HINT3 – Histidine triad nucleotide binding protein 3 in Macaca fascicularis

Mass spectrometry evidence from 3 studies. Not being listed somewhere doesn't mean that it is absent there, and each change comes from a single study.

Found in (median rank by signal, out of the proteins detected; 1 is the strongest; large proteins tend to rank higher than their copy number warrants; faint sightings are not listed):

sperm; rank 530 of 1500 (1 study)
spinal cord; rank 1100 of 5200 (1 study)
cerebral cortex; rank 1500 of 5300 (1 study)

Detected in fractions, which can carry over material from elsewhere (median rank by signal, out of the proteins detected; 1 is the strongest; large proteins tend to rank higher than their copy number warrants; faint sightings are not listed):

cerebral cortex, synaptosomes; rank 740 of 7900 (1 study)